# UBA domain-containing protein Mud1 (mud1), Schizosaccharomyces pombe

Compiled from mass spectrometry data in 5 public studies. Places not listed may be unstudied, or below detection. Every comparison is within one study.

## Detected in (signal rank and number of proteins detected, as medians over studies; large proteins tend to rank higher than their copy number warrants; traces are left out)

cultured cells	rank 1400 of 3000 (2 studies, 1200 to 1600)

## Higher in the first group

fission yeast p41-nmt1:slp1 cells grown in EMM | thiamine (5 h, slp1 repression) vs 0 h | 1.5× (n=4)
fission yeast p41-nmt1:slp1 cells grown in EMM | thiamine (6 h, slp1 repression) vs 0 h | 1.7× (n=4)
culture medium of Schizosaccharomyces pombe cells grown in defined synthetic medium for 12 h | phosphate starvation for 12 h vs phosphate-replete medium | 2.4× (n=3)

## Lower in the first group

Schizosaccharomyces pombe whole-cell lysates | phosphate-free medium for 24 h vs before starvation | 1.8×